Title: agk, Acylglycerol kinase, mitochondrial, Danio rerio

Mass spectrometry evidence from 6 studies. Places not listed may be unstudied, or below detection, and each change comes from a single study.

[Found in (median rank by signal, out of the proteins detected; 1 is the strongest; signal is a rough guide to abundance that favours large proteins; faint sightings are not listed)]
- ventricle | #1200 of 5000 (1 study)
- brain | #540 of 800 (1 study)
- retina | #700 of 1300 (1 study)
- larval trunk | #1900 of 6800 (1 study)
- atrium | #1800 of 5300 (1 study)
- PAC2 cells | #2400 of 6400 (1 study)
- sperm | #3100 of 4700 (1 study)

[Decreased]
- day 28 (late stationary phase) vs day 4 (early exponential phase) [zebrafish PAC2 embryonic cell line cultured cells]: 1.8× (n=3)